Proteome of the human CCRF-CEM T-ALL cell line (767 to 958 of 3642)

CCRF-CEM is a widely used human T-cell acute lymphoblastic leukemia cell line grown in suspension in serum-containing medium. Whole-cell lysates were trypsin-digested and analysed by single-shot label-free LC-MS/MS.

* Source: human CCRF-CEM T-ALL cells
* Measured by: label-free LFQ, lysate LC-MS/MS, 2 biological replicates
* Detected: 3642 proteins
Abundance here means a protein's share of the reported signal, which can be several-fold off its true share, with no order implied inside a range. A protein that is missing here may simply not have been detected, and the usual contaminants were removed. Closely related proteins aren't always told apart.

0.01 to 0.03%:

| gene | accession | name |
| --- | --- | --- |
| ABCF1 | Q8NE71 | ATP-binding cassette sub-family F member 1 |
| ACADM | P11310 | Medium-chain specific acyl-CoA dehydrogenase, mitochondrial |
| ACAT1 | P24752 | Acetyl-CoA acetyltransferase, mitochondrial |
| ACTN1/ACTN2 | P12814 | Alpha-actinin-1 |
| ADK | P55263 | Adenosine kinase |
| AIFM1 | O95831 | Apoptosis-inducing factor 1, mitochondrial |
| API5 | Q9BZZ5 | Apoptosis inhibitor 5 |
| APRT | P07741 | Adenine phosphoribosyltransferase |
| ARHGEF1 | Q92888 | Rho guanine nucleotide exchange factor 1 |
| ARHGEF2 | Q92974 | Rho guanine nucleotide exchange factor 2 |
| ARID1A | O14497 | AT-rich interactive domain-containing protein 1A |
| ARPC4 | P59998 | Actin-related protein 2/3 complex subunit 4 |
| ATAD3A/ATAD3C | Q9NVI7 | ATPase family AAA domain-containing protein 3A |
| ATP1B3 | P54709 | Sodium/potassium-transporting ATPase subunit beta-3 |
| ATP2A2/ATP2A1 | P16615 | Sarcoplasmic/endoplasmic reticulum calcium ATPase 2 |
| ATP5F1D | P30049 | ATP synthase F(1) complex subunit delta, mitochondrial |
| ATP5PF | P18859 | ATP synthase peripheral stalk subunit F6, mitochondrial |
| ATXN2L | Q8WWM7 | Ataxin-2-like protein |
| BAG6 | P46379 | Large proline-rich protein BAG6 |
| BCAP31 | P51572 | B-cell receptor-associated protein 31 |
| BCAT1 | P54687 | Branched-chain-amino-acid aminotransferase, cytosolic |
| BCLAF1 | Q9NYF8 | Bcl-2-associated transcription factor 1 |
| BZW1 | Q7L1Q6 | eIF5-mimic protein 2 |
| CALU | O43852 | Calumenin |
| CAPN1 | P07384 | Calpain-1 catalytic subunit |
| CAT | P04040 | Catalase |
| CCAR1 | Q8IX12 | Cell division cycle and apoptosis regulator protein 1 |
| CD3E | P07766 | T-cell surface glycoprotein CD3 epsilon chain |
| CDV3 | Q9UKY7 | Protein CDV3 homolog |
| CHERP | Q8IWX8 | Calcium homeostasis endoplasmic reticulum protein |
| CLNS1A | P54105 | Methylosome subunit pICln |
| CNBP | P62633 | CCHC-type zinc finger nucleic acid binding protein |
| COMT | P21964 | Catechol O-methyltransferase |
| COPE | O14579 | Coatomer subunit epsilon |
| COPG1 | Q9Y678 | Coatomer subunit gamma-1 |
| COPS4 | Q9BT78 | COP9 signalosome complex subunit 4 |
| COPS6 | Q7L5N1 | COP9 signalosome complex subunit 6 |
| COX5B | P10606 | Cytochrome c oxidase subunit 5B, mitochondrial |
| COX6B1 | P14854 | Cytochrome c oxidase subunit 6B1 |
| COX6C | P09669 | Cytochrome c oxidase subunit 6C |
| CSK | P41240 | Tyrosine-protein kinase CSK |
| CTSC | P53634 | Dipeptidyl peptidase 1 |
| CYB5B | O43169 | Cytochrome b5 type B |
| DBN1 | Q16643 | Drebrin |
| DBNL | Q9UJU6 | Drebrin-like protein |
| DCK | P27707 | Deoxycytidine kinase |
| DCTN2 | Q13561 | Dynactin subunit 2 |
| DCTPP1 | Q9H773 | dCTP pyrophosphatase 1 |
| DDOST | P39656 | Dolichyl-diphosphooligosaccharide--protein glycosyltransferase 48 kDa subunit |
| DDX42 | Q86XP3 | ATP-dependent RNA helicase DDX42 |
| DLAT | P10515 | Dihydrolipoyllysine-residue acetyltransferase component of pyruvate dehydrogenase complex, mitochondrial |
| DLD | P09622 | Dihydrolipoyl dehydrogenase, mitochondrial |
| DNAJA2 | O60884 | DnaJ homolog subfamily A member 2 |
| DNAJC7 | Q99615 | DnaJ homolog subfamily C member 7 |
| DNAJC8 | O75937 | DnaJ homolog subfamily C member 8 |
| DNM2 | P50570 | Dynamin-2 |
| DYNLL1 | P63167 | Dynein light chain 1, cytoplasmic |
| EFHD2/EFHD1 | Q96C19 | EF-hand domain-containing protein D2 |
| EIF1 | P41567 | Eukaryotic translation initiation factor 1 |
| EIF1AY | O14602 | Eukaryotic translation initiation factor 1A, Y-chromosomal |
| EIF2A | Q9BY44 | Eukaryotic translation initiation factor 2A |
| EIF3H | O15372 | Eukaryotic translation initiation factor 3 subunit H |
| EIF3J | O75822 | Eukaryotic translation initiation factor 3 subunit J |
| ELMO1 | Q92556 | Engulfment and cell motility protein 1 |
| ELOB | Q15370 | Elongin-B |
| ERP29 | P30040 | Endoplasmic reticulum resident protein 29 |
| FADS2 | O95864 | Acyl-CoA 6-desaturase |
| FARSA | Q9Y285 | Phenylalanine--tRNA ligase alpha subunit |
| FDFT1 | P37268 | Squalene synthase |
| FKBP5 | Q13451 | Peptidyl-prolyl cis-trans isomerase FKBP5 |
| FXR1 | P51114 | RNA-binding protein FXR1 |
| G3BP2 | Q9UN86 | Ras GTPase-activating protein-binding protein 2 |
| GLRX3 | O76003 | Glutaredoxin-3 |
| GLS | O94925 | Glutaminase kidney isoform, mitochondrial |
| GSR | P00390 | Glutathione reductase, mitochondrial |
| GSS | P48637 | Glutathione synthetase |
| H1-10 | Q92522 | Histone H1.10 |
| HARS1 | P12081 | Histidine--tRNA ligase, cytoplasmic |
| HDLBP | Q00341 | Vigilin |
| HMGB3 | O15347 | High mobility group protein B3 |
| HNRNPAB | Q99729 | Heterogeneous nuclear ribonucleoprotein A/B |
| IDH3A | P50213 | Isocitrate dehydrogenase [NAD] subunit alpha, mitochondrial |
| KTN1/MARF1 | Q86UP2 | Kinectin |
| LBR | Q14739 | Delta(14)-sterol reductase LBR |
| LEF1/TCF7L2 | Q9UJU2 | Lymphoid enhancer-binding factor 1 |
| LGALS3BP | Q08380 | Galectin-3-binding protein |
| LMAN1 | P49257 | Protein ERGIC-53 |
| LONP1 | P36776 | Lon protease homolog, mitochondrial |
| LRRC47 | Q8N1G4 | Leucine-rich repeat-containing protein 47 |
| LRRFIP1 | Q32MZ4 | Leucine-rich repeat flightless-interacting protein 1 |
| MANF | P55145 | Mesencephalic astrocyte-derived neurotrophic factor |
| MAP2K2 | P36507 | Dual specificity mitogen-activated protein kinase kinase 2 |
| MAPK1 | P28482 | Mitogen-activated protein kinase 1 |
| MARCKSL1 | P49006 | MARCKS-related protein |
| MAT2B | Q9NZL9 | Methionine adenosyltransferase 2 subunit beta |
| METAP1 | P53582 | Methionine aminopeptidase 1 |
| MRTO4 | Q9UKD2 | mRNA turnover protein 4 homolog |
| MTREX | P42285 | Exosome RNA helicase MTR4 |
| MYBBP1A | Q9BQG0 | Myb-binding protein 1A |
| NAA10/NAA11 | P41227 | N-alpha-acetyltransferase 10 |
| NAMPT | P43490 | Nicotinamide phosphoribosyltransferase |
| NCAPH | Q15003 | Condensin complex subunit 2 |
| NCBP1 | Q09161 | Nuclear cap-binding protein subunit 1 |
| NNT | Q13423 | NAD(P) transhydrogenase, mitochondrial |
| NOLC1 | Q14978 | Nucleolar and coiled-body phosphoprotein 1 |
| NOP2 | P46087 | 28S rRNA (cytosine(4447)-C(5))-methyltransferase |
| NUCB2 | P80303 | Nucleobindin-2 |
| NUDT5 | Q9UKK9 | ADP-sugar pyrophosphatase |
| NUP155 | O75694 | Nuclear pore complex protein Nup155 |
| NUP205 | Q92621 | Nuclear pore complex protein Nup205 |
| NUP210 | Q8TEM1 | Nuclear pore membrane glycoprotein 210 |
| NUP50 | Q9UKX7 | Nuclear pore complex protein Nup50 |
| OXCT1/OXCT2 | P55809 | Succinyl-CoA:3-ketoacid coenzyme A transferase 1, mitochondrial |
| PABPN1/BCL2L2/PABPN1L | Q86U42 | Polyadenylate-binding protein 2 |
| PCMT1 | P22061 | Protein-L-isoaspartate(D-aspartate) O-methyltransferase |
| PDCD5 | O14737 | Programmed cell death protein 5 |
| PEPD | P12955 | Xaa-Pro dipeptidase |
| PFDN5 | Q99471 | Prefoldin subunit 5 |
| PGLS | O95336 | 6-phosphogluconolactonase |
| PGM1 | P36871 | Phosphoglucomutase-1 |
| PGM2 | Q96G03 | Phosphopentomutase |
| PHF5A | Q7RTV0 | PHD finger-like domain-containing protein 5A |
| PHF6 | Q8IWS0 | PHD finger protein 6 |
| PLCG1 | P19174 | 1-phosphatidylinositol 4,5-bisphosphate phosphodiesterase gamma-1 |
| PML | P29590 | Protein PML |
| POLR2A | P24928 | DNA-directed RNA polymerase II subunit RPB1 |
| POLR2B | P30876 | DNA-directed RNA polymerase II subunit RPB2 |
| PPP1R12A/PPP1R12B | O14974 | Protein phosphatase 1 regulatory subunit 12A |
| PPP5C | P53041 | Serine/threonine-protein phosphatase 5 |
| PRDX4 | Q13162 | Peroxiredoxin-4 |
| PRDX5 | P30044 | Peroxiredoxin-5, mitochondrial |
| PRKAR1A | P10644 | cAMP-dependent protein kinase type I-alpha regulatory subunit |
| PRPF6 | O94906 | Pre-mRNA-processing factor 6 |
| PRRC2C | Q9Y520 | Protein PRRC2C |
| PSMB8 | P28062 | Proteasome subunit beta type-8 |
| PSMD10 | O75832 | 26S proteasome non-ATPase regulatory subunit 10 |
| PSMD14 | O00487 | 26S proteasome non-ATPase regulatory subunit 14 |
| PSMD8 | P48556 | 26S proteasome non-ATPase regulatory subunit 8 |
| RAB5C | P51148 | Ras-related protein Rab-5C |
| RAB6A/RAB6B/RAB6C | P20340 | Ras-related protein Rab-6A |
| RAVER1 | Q8IY67 | Ribonucleoprotein PTB-binding 1 |
| RBM12 | Q9NTZ6 | RNA-binding protein 12 |
| RBM25 | P49756 | RNA-binding protein 25 |
| RFC5 | P40937 | Replication factor C subunit 5 |
| RNF213 | Q63HN8 | E3 ubiquitin-protein ligase RNF213 |
| RNPEP | Q9H4A4 | Aminopeptidase B |
| RNPS1 | Q15287 | RNA-binding protein with serine-rich domain 1 |
| RPA3 | P35244 | Replication protein A 14 kDa subunit |
| RTN4 | Q9NQC3 | Reticulon-4 |
| SARS1 | P49591 | Serine--tRNA ligase, cytoplasmic |
| SGTA | O43765 | Small glutamine-rich tetratricopeptide repeat-containing protein alpha |
| SH3BGRL | O75368 | Adapter SH3BGRL |
| SLC25A11 | Q02978 | Mitochondrial 2-oxoglutarate/malate carrier protein |
| SLC25A6 | P12236 | ADP/ATP translocase 3 |
| SMAP | O00193 | Small acidic protein |
| SNRPA1 | P09661 | U2 small nuclear ribonucleoprotein A' |
| SNRPC | P09234 | U1 small nuclear ribonucleoprotein C |
| SNRPE | P62304 | Small nuclear ribonucleoprotein E |
| SNX1 | Q13596 | Sorting nexin-1 |
| SON | P18583 | Protein SON |
| SRI | P30626 | Sorcin |
| SRSF11 | Q05519 | Serine/arginine-rich splicing factor 11 |
| STK26/STK25 | Q9P289 | Serine/threonine-protein kinase 26 |
| SUMO2/SUMO4/SUMO3 | P61956 | Small ubiquitin-related modifier 2 |
| SUPT5H | O00267 | Transcription elongation factor SPT5 |
| TARDBP | Q13148 | TAR DNA-binding protein 43 |
| TBL3 | Q12788 | Transducin beta-like protein 3 |
| TCERG1 | O14776 | Transcription elongation regulator 1 |
| TFAM | Q00059 | Transcription factor A, mitochondrial |
| TMED10 | P49755 | Transmembrane emp24 domain-containing protein 10 |
| TMOD3/TMOD1 | Q9NYL9 | Tropomodulin-3 |
| TNPO1 | Q92973 | Transportin-1 |
| TRIM25 | Q14258 | E3 ubiquitin/ISG15 ligase TRIM25 |
| TSN | Q15631 | Translin |
| TTN | Q8WZ42 | Titin |
| TUBA1A/TUBA3E | Q71U36 | Tubulin alpha-1A chain |
| TXNRD1 | Q16881 | Thioredoxin reductase 1, cytoplasmic |
| UBA6 | A0AVT1 | Ubiquitin-like modifier-activating enzyme 6 |
| UBE2C | O00762 | Ubiquitin-conjugating enzyme E2 C |
| UBE2K | P61086 | Ubiquitin-conjugating enzyme E2 K |
| UBE2L3 | P68036 | Ubiquitin-conjugating enzyme E2 L3 |
| UBQLN1 | Q9UMX0 | Ubiquilin-1 |
| UCHL5 | Q9Y5K5 | Ubiquitin carboxyl-terminal hydrolase isozyme L5 |
| UMPS | P11172 | Uridine 5'-monophosphate synthase |
| VAPA | Q9P0L0 | Vesicle-associated membrane protein-associated protein A |
| VRK1 | Q99986 | Serine/threonine-protein kinase VRK1 |
| WDHD1 | O75717 | WD repeat and HMG-box DNA-binding protein 1 |
| WDR77 | Q9BQA1 | Methylosome protein WDR77 |
| WDR82 | Q6UXN9 | WD repeat-containing protein 82 |
| XPO5 | Q9HAV4 | Exportin-5 |
| YBX3 | P16989 | Y-box-binding protein 3 |
| ZNF207 | O43670 | BUB3-interacting and GLEBS motif-containing protein ZNF207 |